Chaetomium thermophilum CTHT_0062070 – Actin [G0SE15]

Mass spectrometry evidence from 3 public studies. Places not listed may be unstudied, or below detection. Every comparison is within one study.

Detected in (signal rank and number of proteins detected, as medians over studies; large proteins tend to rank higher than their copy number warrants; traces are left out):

  mycelium [rank 14 of 3700 (1 study)]
  cultured cells [rank 27 of 5000 (1 study)]

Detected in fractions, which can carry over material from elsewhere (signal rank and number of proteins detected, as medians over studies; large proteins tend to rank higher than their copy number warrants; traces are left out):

  cultured cells, high-molecular-weight SEC fractions [rank 32 of 3000 (1 study)]